Chlorocebus sabaeus CYFIP1 (Cytoplasmic FMR1-interacting protein)

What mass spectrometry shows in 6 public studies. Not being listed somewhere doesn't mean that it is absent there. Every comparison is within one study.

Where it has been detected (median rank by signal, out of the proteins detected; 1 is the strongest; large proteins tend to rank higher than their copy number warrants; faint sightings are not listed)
• Vero E6 cells (Chlorocebus sabaeus with Severe acute respiratory syndrome coronavirus 2) | no. 740 of 4300 (5 studies, 360 to 3600)
• COS-7 cells | no. 1300 of 7900 (1 study)
• Vero E6 cells | no. 2000 of 5100 (2 studies, 220 to 3800)